**NOP14 (NOP14 nucleolar protein) in Chlorocebus sabaeus**

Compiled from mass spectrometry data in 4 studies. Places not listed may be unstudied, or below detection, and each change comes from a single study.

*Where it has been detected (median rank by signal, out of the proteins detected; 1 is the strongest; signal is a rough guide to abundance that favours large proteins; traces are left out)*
- Vero E6 cells — rank 840 of 5100 (2 studies, 370 to 1300)
- Vero E6 cells (Chlorocebus sabaeus with Severe acute respiratory syndrome coronavirus 2) — rank 1300 of 4400 (3 studies, 320 to 2100)
- COS-7 cells — rank 2600 of 7900 (1 study)